**Uncharacterized protein (A0A1B0GVF1), Homo sapiens**

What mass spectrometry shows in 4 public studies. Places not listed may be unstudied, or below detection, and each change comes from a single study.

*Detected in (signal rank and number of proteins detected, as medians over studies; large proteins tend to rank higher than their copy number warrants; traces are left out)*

  IMR-90 cells — #950 of 8800 (1 study)
  Caki-1 cells — #980 of 2200 (1 study)
  SUM159PT cells — #4800 of 7200 (1 study)

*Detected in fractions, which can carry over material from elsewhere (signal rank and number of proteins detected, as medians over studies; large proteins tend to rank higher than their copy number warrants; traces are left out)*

  lung, extracellular vesicles — #120 of 1800 (1 study)